AMBRA1-FLAG interaction partners in untreated human BT-12 atypical teratoid rhabdoid tumor cells

FLAG-tagged AMBRA1 was expressed in the BT-12 atypical teratoid rhabdoid tumor (ATRT) line and captured on anti-FLAG beads. Co-purifying proteins were compared with pull-downs from cells expressing the FLAG tag alone. AMBRA1 is a substrate receptor of the CUL4–DDB1–RBX1 (CRL4) ubiquitin ligase, best known for targeting D-type cyclins for degradation. ATRT is an aggressive paediatric brain tumour defined by loss of the SWI/SNF subunit SMARCB1 (or, rarely, SMARCA4).

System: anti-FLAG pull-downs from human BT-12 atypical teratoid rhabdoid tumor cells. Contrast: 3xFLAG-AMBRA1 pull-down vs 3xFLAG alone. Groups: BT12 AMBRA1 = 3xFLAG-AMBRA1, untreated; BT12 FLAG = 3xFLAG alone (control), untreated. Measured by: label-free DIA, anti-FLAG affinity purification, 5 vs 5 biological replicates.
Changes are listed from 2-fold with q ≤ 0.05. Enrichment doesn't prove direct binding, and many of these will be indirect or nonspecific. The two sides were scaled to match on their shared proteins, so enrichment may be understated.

Of 2461 proteins compared, 259 were enriched.

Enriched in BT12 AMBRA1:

| Gene name | Protein | Fold change | Consistent replicates |
| --- | --- | --- | --- |
| NEK9 | Serine/threonine-protein kinase Nek9 | 49x | 5/5 |
| DDB1 | DNA damage-binding protein 1 | 45x | 5/5 |
| CUL4A | Cullin-4A | 35x | 5/5 |
| HSPD1 | 60 kDa heat shock protein, mitochondrial | 13x | 5/5 |
| RBX1 | E3 ubiquitin-protein ligase RBX1 | 13x | 5/5 |
| COQ8B | Atypical kinase COQ8B, mitochondrial | 10x | 5/5 |
| MYCBP2 | E3 ubiquitin-protein ligase MYCBP2 | 8.7x | 5/5 |
| ELOC | Elongin-C | 8.2x | 5/5 |
| BAG2 | BAG family molecular chaperone regulator 2 | 7.7x | 5/5 |
| SFXN4 | Sideroflexin-4 | 7.6x | 5/5 |
| AMBRA1 | Activating molecule in BECN1-regulated autophagy protein 1 | 7.3x | 5/5 |
| KANK2 | KN motif and ankyrin repeat domain-containing protein 2 | 7.3x | 5/5 |
| ELOB | Elongin-B | 6.7x | 5/5 |
| DCAF7 | DDB1- and CUL4-associated factor 7 | 6.4x | 5/5 |
| MAGED1 | Melanoma-associated antigen D1 | 6.4x | 5/5 |
| CAD | Multifunctional protein CAD | 6.1x | 5/5 |
| SEC16A | Protein transport protein Sec16A | 5.9x | 5/5 |
| AKAP8L | A-kinase anchor protein 8-like | 5.9x | 5/5 |
| RBM19 | Probable RNA-binding protein 19 | 5.7x | 2/2 |
| HECTD3 | E3 ubiquitin-protein ligase HECTD3 | 5.7x | 5/5 |
| KCMF1 | E3 ubiquitin-protein ligase KCMF1 | 5.6x | 5/5 |
| AIFM1 | Apoptosis-inducing factor 1, mitochondrial | 5.5x | 5/5 |
| LARS2 | Leucine--tRNA ligase, mitochondrial | 5.4x | 5/5 |
| TERF2IP | Telomeric repeat-binding factor 2-interacting protein 1 | 5.3x | 4/4 |
| DYNLL1/DYNLL2 | Dynein light chain 1, cytoplasmic | 4.9x | 5/5 |
| DNAJA3 | DnaJ homolog subfamily A member 3, mitochondrial | 4.9x | 5/5 |
| LGALS3BP | Galectin-3-binding protein | 4.8x | 5/5 |
| SQSTM1 | Sequestosome-1 | 4.8x | 5/5 |
| MMS19 | MMS19 nucleotide excision repair protein homolog | 4.8x | 5/5 |
| CCT7 | T-complex protein 1 subunit eta | 4.8x | 5/5 |
| CCT2 | T-complex protein 1 subunit beta | 4.7x | 5/5 |
| CCT3 | T-complex protein 1 subunit gamma | 4.6x | 5/5 |
| TCP1 | T-complex protein 1 subunit alpha | 4.6x | 5/5 |
| CCT4 | T-complex protein 1 subunit delta | 4.5x | 5/5 |
| COPB1 | Coatomer subunit beta | 4.5x | 5/5 |
| SLC25A13 | Electrogenic aspartate/glutamate antiporter SLC25A13, mitochondrial | 4.4x | 5/5 |
| TUBB4B/TUBB2A/TUBB2B | Tubulin beta-4B chain | 4.4x | 5/5 |
| FASTKD1 | FAST kinase domain-containing protein 1, mitochondrial | 4.4x | 5/5 |
| CCT6A | T-complex protein 1 subunit zeta | 4.3x | 5/5 |
| SDF4 | 45 kDa calcium-binding protein | 4.1x | 5/5 |
| SLC25A12 | Electrogenic aspartate/glutamate antiporter SLC25A12, mitochondrial | 4.1x | 5/5 |
| NDUFAF3 | NADH dehydrogenase [ubiquinone] 1 alpha subcomplex assembly factor 3 | 4.1x | 5/5 |
| CCT8 | T-complex protein 1 subunit theta | 4.1x | 5/5 |
| TUBA8 | Tubulin alpha-8 chain | 4x | 5/5 |
| TUBB6 | Tubulin beta-6 chain | 3.8x | 5/5 |
| MAIP1 | m-AAA protease-interacting protein 1, mitochondrial | 3.8x | 5/5 |
| TAP2 | Antigen peptide transporter 2 | 3.8x | 5/5 |
| CUL4B | Cullin-4B | 3.8x | 5/5 |
| PRORP | Mitochondrial ribonuclease P catalytic subunit | 3.8x | 5/5 |
| UBR4 | E3 ubiquitin-protein ligase UBR4 | 3.7x | 5/5 |
| DNAJB12 | DnaJ homolog subfamily B member 12 | 3.7x | 5/5 |
| PTPN23 | Tyrosine-protein phosphatase non-receptor type 23 | 3.6x | 5/5 |
| SLC25A10 | Mitochondrial dicarboxylate carrier | 3.6x | 5/5 |
| SEC13 | Protein SEC13 homolog | 3.6x | 5/5 |
| TUBGCP6 | Gamma-tubulin complex component 6 | 3.5x | 5/5 |
| MZT2B | Mitotic-spindle organizing protein 2B | 3.5x | 5/5 |
| AARS2 | Alanine--tRNA ligase, mitochondrial | 3.5x | 4/4 |
| FKBP8 | Peptidyl-prolyl cis-trans isomerase FKBP8 | 3.5x | 5/5 |
| YTHDF2 | YTH domain-containing family protein 2 | 3.5x | 5/5 |
| ARFGEF2 | Brefeldin A-inhibited guanine nucleotide-exchange protein 2 | 3.4x | 5/5 |
| SLC25A25 | Mitochondrial adenyl nucleotide antiporter SLC25A25 | 3.4x | 5/5 |
| SAMHD1 | Deoxynucleoside triphosphate triphosphohydrolase SAMHD1 | 3.4x | 5/5 |
| MLF2 | Myeloid leukemia factor 2 | 3.3x | 5/5 |
| NUDT19 | Acyl-coenzyme A diphosphatase NUDT19 | 3.3x | 4/4 |
| RNF213 | E3 ubiquitin-protein ligase RNF213 | 3.3x | 5/5 |
| MON2 | Protein MON2 homolog | 3.3x | 5/5 |
| NUBP2 | Cytosolic Fe-S cluster assembly factor NUBP2 | 3.3x | 5/5 |
| SUCLG2 | Succinate--CoA ligase [GDP-forming] subunit beta, mitochondrial | 3.3x | 5/5 |
| TUBAL3/TUBA4A/TUBA1C | Tubulin alpha chain-like 3 | 3.3x | 5/5 |
| XPOT | Exportin-T | 3.2x | 5/5 |
| CAPN2 | Calpain-2 catalytic subunit | 3.2x | 5/5 |
| PRKDC | DNA-dependent protein kinase catalytic subunit | 3.2x | 5/5 |
| PLD2 | Phospholipase D2 | 3.2x | 5/5 |
| ITPRIP | Inositol 1,4,5-trisphosphate receptor-interacting protein | 3.2x | 5/5 |
| GFM1 | Elongation factor G, mitochondrial | 3.2x | 5/5 |
| ITM2B | Integral membrane protein 2B | 3.2x | 5/5 |
| VWA8 | von Willebrand factor A domain-containing protein 8 | 3.2x | 5/5 |
| PNPLA6 | Patatin-like phospholipase domain-containing protein 6 | 3.1x | 5/5 |
| HSPBP1 | Hsp70-binding protein 1 | 3.1x | 5/5 |
| NUP205 | Nuclear pore complex protein Nup205 | 3.1x | 5/5 |
| NUP188 | Nucleoporin NUP188 | 3.1x | 5/5 |
| MSH6 | DNA mismatch repair protein Msh6 | 3.1x | 5/5 |
| CDC16 | Cell division cycle protein 16 homolog | 3.1x | 5/5 |
| MTPAP | Poly(A) RNA polymerase, mitochondrial | 3x | 4/4 |
| FSTL4 | Follistatin-related protein 4 | 2.9x | 5/5 |
| DNAJA1 | DnaJ homolog subfamily A member 1 | 2.9x | 5/5 |
| YME1L1 | ATP-dependent zinc metalloprotease YME1L1 | 2.9x | 5/5 |
| KSR1 | Kinase suppressor of Ras 1 | 2.9x | 5/5 |
| TIMM8B | Mitochondrial import inner membrane translocase subunit Tim8 B | 2.8x | 5/5 |
| ATP2C1 | Calcium-transporting ATPase type 2C member 1 | 2.8x | 5/5 |
| ATP5IF1 | ATPase inhibitor, mitochondrial | 2.8x | 5/5 |
| TIMM50 | Mitochondrial import inner membrane translocase subunit TIM50 | 2.8x | 5/5 |
| PEX1 | Peroxisomal ATPase PEX1 | 2.8x | 5/5 |
| TUBB4A | Tubulin beta-4A chain | 2.8x | 5/5 |
| FASTKD2 | FAST kinase domain-containing protein 2, mitochondrial | 2.8x | 3/3 |
| TUBB8B/TUBB4A/TUBB/… | Tubulin beta 8B | 2.8x | 5/5 |
| TIMM23 | Mitochondrial import inner membrane translocase subunit Tim23 | 2.7x | 5/5 |
| NEDD8 | Ubiquitin-like protein NEDD8 | 2.7x | 5/5 |
| DYNLT1 | Dynein light chain Tctex-type 1 | 2.7x | 5/5 |
| BDH1 | D-beta-hydroxybutyrate dehydrogenase, mitochondrial | 2.7x | 5/5 |
| CISD1 | CDGSH iron-sulfur domain-containing protein 1 | 2.7x | 4/4 |
| ERAP1 | Endoplasmic reticulum aminopeptidase 1 | 2.7x | 5/5 |
| COPS3 | COP9 signalosome complex subunit 3 | 2.7x | 5/5 |
| NUP88 | Nuclear pore complex protein Nup88 | 2.7x | 3/3 |
| RHOF | Rho-related GTP-binding protein RhoF | 2.6x | 5/5 |
| DDX20 | Probable ATP-dependent RNA helicase DDX20 | 2.6x | 5/5 |
| FAR1 | Fatty acyl-CoA reductase 1 | 2.6x | 5/5 |
| SLC25A22 | Mitochondrial glutamate carrier 1 | 2.6x | 5/5 |
| DNAJA2 | DnaJ homolog subfamily A member 2 | 2.6x | 5/5 |
| TMEM201 | Transmembrane protein 201 | 2.6x | 5/5 |
| EARS2 | Nondiscriminating glutamyl-tRNA synthetase EARS2, mitochondrial | 2.6x | 5/5 |
| DPM1 | Dolichol-phosphate mannosyltransferase subunit 1 | 2.6x | 5/5 |
| CYP24A1 | 1,25-dihydroxyvitamin D(3) 24-hydroxylase, mitochondrial | 2.6x | 4/4 |
| SLC25A3 | Solute carrier family 25 member 3 | 2.6x | 5/5 |
| EMD | Emerin | 2.6x | 5/5 |
| TUBA1C | Tubulin alpha-1C chain | 2.6x | 5/5 |
| SLC20A1 | Sodium-dependent phosphate transporter 1 | 2.5x | 5/5 |
| SUCLA2 | Succinate--CoA ligase [ADP-forming] subunit beta, mitochondrial | 2.5x | 5/5 |
| ATAD3A | ATPase family AAA domain-containing protein 3A | 2.5x | 5/5 |
| COL26A1 | Collagen alpha-1(XXVI) chain | 2.5x | 5/5 |
| SQOR | Sulfide:quinone oxidoreductase, mitochondrial | 2.4x | 5/5 |
| LONP1 | Lon protease homolog, mitochondrial | 2.4x | 5/5 |
| PGM3 | Phosphoacetylglucosamine mutase | 2.4x | 5/5 |
| DOCK5 | Dedicator of cytokinesis protein 5 | 2.4x | 5/5 |
| PIK3R4 | Phosphoinositide 3-kinase regulatory subunit 4 | 2.4x | 5/5 |
| DNAJB11 | DnaJ homolog subfamily B member 11 | 2.4x | 5/5 |
| SLC25A1 | Tricarboxylate transport protein, mitochondrial | 2.4x | 5/5 |
| AKAP8 | A-kinase anchor protein 8 | 2.4x | 5/5 |
| RCN2 | Reticulocalbin-2 | 2.4x | 5/5 |
| TRIP13 | Pachytene checkpoint protein 2 homolog | 2.3x | 5/5 |
| VPS4A | Vacuolar protein sorting-associated protein 4A | 2.3x | 5/5 |
| SLC25A11 | Mitochondrial 2-oxoglutarate/malate carrier protein | 2.3x | 5/5 |
| NDUFS1 | NADH-ubiquinone oxidoreductase 75 kDa subunit, mitochondrial | 2.3x | 5/5 |
| GEMIN4 | Gem-associated protein 4 | 2.3x | 5/5 |
| TMEM33 | Transmembrane protein 33 | 2.3x | 5/5 |
| TIMM13 | Mitochondrial import inner membrane translocase subunit Tim13 | 2.3x | 5/5 |
| GALK1 | Galactokinase | 2.3x | 5/5 |
| MCM7 | DNA replication licensing factor MCM7 | 2.3x | 5/5 |
| RHOD | Rho-related GTP-binding protein RhoD | 2.3x | 5/5 |
| CNOT9 | CCR4-NOT transcription complex subunit 9 | 2.3x | 5/5 |
| PRKAG2 | 5'-AMP-activated protein kinase subunit gamma-2 | 2.3x | 5/5 |
| SLC25A5 | ADP/ATP translocase 2 | 2.3x | 5/5 |
| SLC25A4/SLC25A6 | ADP/ATP translocase 1 | 2.3x | 5/5 |
| PSG1 | Pregnancy-specific beta-1-glycoprotein 1 | 2.3x | 5/5 |
| UFL1 | E3 UFM1-protein ligase 1 | 2.3x | 5/5 |
| TUBB | Tubulin beta chain | 2.3x | 5/5 |
| SLC16A1 | Monocarboxylate transporter 1 | 2.3x | 5/5 |
| GPAA1 | GPI-anchor transamidase component GPAA1 | 2.2x | 5/5 |
| SCFD2 | Sec1 family domain-containing protein 2 | 2.2x | 5/5 |
| MYO9B | Unconventional myosin-IXb | 2.2x | 5/5 |
| CIAO2B | Cytosolic iron-sulfur assembly component 2B | 2.2x | 5/5 |
| TIMM44 | Mitochondrial import inner membrane translocase subunit TIM44 | 2.2x | 5/5 |
| NDUFS3 | NADH dehydrogenase [ubiquinone] iron-sulfur protein 3, mitochondrial | 2.2x | 5/5 |
| THEM6 | Protein THEM6 | 2.2x | 5/5 |
| ITGB4 | Integrin beta-4 | 2.2x | 5/5 |
| HIGD1A | HIG1 domain family member 1A, mitochondrial | 2.2x | 5/5 |
| ARL4C | ADP-ribosylation factor-like protein 4C | 2.2x | 5/5 |
| AK2 | Adenylate kinase 2, mitochondrial | 2.2x | 5/5 |
| ERGIC1 | Endoplasmic reticulum-Golgi intermediate compartment protein 1 | 2.2x | 5/5 |
| SLC12A2 | Solute carrier family 12 member 2 | 2.2x | 5/5 |
| SPECC1 | Cytospin-B | 2.2x | 3/3 |
| ARF4 | ADP-ribosylation factor 4 | 2.2x | 5/5 |
| METTL13 | eEF1A lysine and N-terminal methyltransferase | 2.2x | 5/5 |
| BNC2 | Zinc finger protein basonuclin-2 | 2.2x | 5/5 |
| RHOT2 | Mitochondrial Rho GTPase 2 | 2.2x | 5/5 |
| PSMD3 | 26S proteasome non-ATPase regulatory subunit 3 | 2.1x | 5/5 |
| DARS2 | Aspartate--tRNA ligase, mitochondrial | 2.1x | 5/5 |
| GCN1 | Stalled ribosome sensor GCN1 | 2.1x | 5/5 |
| CERS2 | Ceramide synthase 2 | 2.1x | 5/5 |
| NDUFS2 | NADH dehydrogenase [ubiquinone] iron-sulfur protein 2, mitochondrial | 2.1x | 5/5 |
| HSPA8 | Heat shock cognate 71 kDa protein | 2.1x | 5/5 |
| PTK7 | Inactive tyrosine-protein kinase 7 | 2.1x | 5/5 |
| PFKP | ATP-dependent 6-phosphofructokinase, platelet type | 2.1x | 5/5 |
| ATP5F1C | ATP synthase F(1) complex subunit gamma, mitochondrial | 2.1x | 5/5 |
| APOL2 | Apolipoprotein L2 | 2.1x | 5/5 |
| SCARA5 | Scavenger receptor class A member 5 | 2.1x | 3/3 |
| RPS27/RPS27L | Small ribosomal subunit protein eS27 | 2.1x | 5/5 |
| PON2 | Serum paraoxonase/arylesterase 2 | 2.1x | 5/5 |
| DYNC1H1 | Cytoplasmic dynein 1 heavy chain 1 | 2.1x | 5/5 |
| CAPN1 | Calpain-1 catalytic subunit | 2.1x | 5/5 |
| RPS27L | Ribosomal protein eS27-like | 2.1x | 5/5 |
| MCCC2 | Methylcrotonoyl-CoA carboxylase beta chain, mitochondrial | 2.1x | 5/5 |
| ATAD3B/ATAD3A | ATPase family AAA domain-containing protein 3B | 2.1x | 5/5 |
| ARL1 | ADP-ribosylation factor-like protein 1 | 2.1x | 5/5 |
| PC | Pyruvate carboxylase, mitochondrial | 2.1x | 5/5 |
| RAB29 | Ras-related protein Rab-7L1 | 2.1x | 5/5 |
| SMC2 | Structural maintenance of chromosomes protein 2 | 2.1x | 5/5 |
| EXOC1 | Exocyst complex component 1 | 2.1x | 5/5 |
| GLUD1 | Glutamate dehydrogenase 1, mitochondrial | 2.1x | 5/5 |
| NUP93 | Nuclear pore complex protein Nup93 | 2.1x | 5/5 |
| TUBA4A/TUBA1C/TUBA8 | Tubulin alpha-4A chain | 2.1x | 5/5 |
| SEC61A1 | Protein transport protein Sec61 subunit alpha isoform 1 | 2.1x | 5/5 |
| NME3 | Nucleoside diphosphate kinase 3 | 2x | 5/5 |
| RTL1 | Retrotransposon-like protein 1 | 2x | 5/5 |
| CCT5 | T-complex protein 1 subunit epsilon | 2x | 5/5 |
| PFKL | ATP-dependent 6-phosphofructokinase, liver type | 2x | 5/5 |
| TUBB2A/TUBB2B | Tubulin beta-2A chain | 2x | 5/5 |
| DYNC1LI2 | Cytoplasmic dynein 1 light intermediate chain 2 | 2x | 5/5 |
| TUBGCP2 | Gamma-tubulin complex component 2 | 2x | 5/5 |
| HAX1 | HCLS1-associated protein X-1 | 2x | 5/5 |
| GCDH | Glutaryl-CoA dehydrogenase, mitochondrial | 2x | 5/5 |

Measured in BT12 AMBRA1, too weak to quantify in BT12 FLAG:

| Symbol | Protein | Replicates detected |
| --- | --- | --- |
| DDA1 | DET1- and DDB1-associated protein 1 | 5/5 |
| CHCHD4 | Mitochondrial intermembrane space import and assembly protein 40 | 5/5 |
| DYRK1A | Dual specificity tyrosine-phosphorylation-regulated kinase 1A | 5/5 |
| AURKB | Aurora kinase B | 4/5 |
| ERAL1 | GTPase Era, mitochondrial | 5/5 |
| GMPPB | Mannose-1-phosphate guanylyltransferase catalytic subunit beta | 4/5 |
| COPS2 | COP9 signalosome complex subunit 2 | 5/5 |
| SDF2L1 | Stromal cell-derived factor 2-like protein 1 | 5/5 |
| VPS13C | Intermembrane lipid transfer protein VPS13C | 5/5 |
| TTC27 | Tetratricopeptide repeat protein 27 | 5/5 |
| FAM83H | Protein FAM83H | 4/5 |
| KIAA0232 | Uncharacterized protein KIAA0232 | 5/5 |
| RUFY1 | RUN and FYVE domain-containing protein 1 | 4/5 |
| PCCB | Propionyl-CoA carboxylase beta chain, mitochondrial | 4/5 |
| ARAF | Serine/threonine-protein kinase A-Raf | 5/5 |
| DNAJB6 | DnaJ homolog subfamily B member 6 | 5/5 |
| ABCF3 | ATP-binding cassette sub-family F member 3 | 5/5 |
| TM9SF3 | Transmembrane 9 superfamily member 3 | 4/5 |
| SLC35E1 | Solute carrier family 35 member E1 | 5/5 |
| SLC25A21 | Mitochondrial 2-oxodicarboxylate carrier | 5/5 |
| MCU | Calcium uniporter protein, mitochondrial | 4/5 |
| IARS2 | Isoleucine--tRNA ligase, mitochondrial | 5/5 |
| SLC25A29 | Mitochondrial basic amino acids transporter | 5/5 |
| NSDHL | Sterol-4-alpha-carboxylate 3-dehydrogenase, decarboxylating | 5/5 |
| MAPKBP1 | Mitogen-activated protein kinase-binding protein 1 | 5/5 |
| TARS2 | Threonine--tRNA ligase, mitochondrial | 4/5 |
| HLA-C | HLA class I histocompatibility antigen, C alpha chain | 4/5 |
| CUL7 | Cullin-7 | 4/5 |
| KEAP1 | Kelch-like ECH-associated protein 1 | 5/5 |
| CNNM2 | Metal transporter CNNM2 | 4/5 |
| P3H1 | Prolyl 3-hydroxylase 1 | 4/5 |
| SIK2 | Serine/threonine-protein kinase SIK2 | 5/5 |
| LRBA | Lipopolysaccharide-responsive and beige-like anchor protein | 5/5 |
| CPT1C | Palmitoyl thioesterase CPT1C | 4/5 |
| P3H2 | Prolyl 3-hydroxylase 2 | 5/5 |
| PMPCB | Mitochondrial-processing peptidase subunit beta | 5/5 |
| COPS5 | COP9 signalosome complex subunit 5 | 5/5 |
| GTF2H2/GTF2H2C | General transcription factor IIH subunit 2 | 4/5 |
| NDE1 | Nuclear distribution protein nudE homolog 1 | 4/5 |
| DNAJB14 | DnaJ homolog subfamily B member 14 | 4/5 |
| MPDU1 | Mannose-P-dolichol utilization defect 1 protein | 4/5 |
| SDF2 | Stromal cell-derived factor 2 | 5/5 |
| STUB1 | E3 ubiquitin-protein ligase CHIP | 4/5 |
| CNTNAP3B/CNTNAP3 | Contactin-associated protein-like 3B | 5/5 |
| RAB4A | Ras-related protein Rab-4A | 5/5 |
| TBC1D8 | TBC1 domain family member 8 | 4/5 |
| ACAD10 | Acyl-CoA dehydrogenase family member 10 | 5/5 |
| POLR1B | DNA-directed RNA polymerase I subunit RPA2 | 4/5 |
| PDPR | Pyruvate dehydrogenase phosphatase regulatory subunit, mitochondrial | 5/5 |
| COG1 | Conserved oligomeric Golgi complex subunit 1 | 5/5 |
| HEATR1 | HEAT repeat-containing protein 1 | 4/5 |
| RICTOR | Rapamycin-insensitive companion of mTOR | 4/5 |
| HERC2 | E3 ubiquitin-protein ligase HERC2 | 5/5 |
| KIDINS220 | Kinase D-interacting substrate of 220 kDa | 5/5 |
| TMLHE | Trimethyllysine dioxygenase, mitochondrial | 5/5 |
| WDR59 | GATOR2 complex protein WDR59 | 4/5 |
| SEMA6B | Semaphorin-6B | 5/5 |
| DERA | Deoxyribose-phosphate aldolase | 4/5 |

The CRL4 core co-purifies strongly with AMBRA1: DDB1, CUL4A and RBX1 are enriched, and DDA1 was detected only with the bait. Elongin B and C, adaptors of CUL2/CUL5 ligases, are also enriched, as is the kinase NEK9. In this cell line the FLAG-only control pull-downs also contained some AMBRA1, so enrichments, including that of AMBRA1 itself, are probably understated.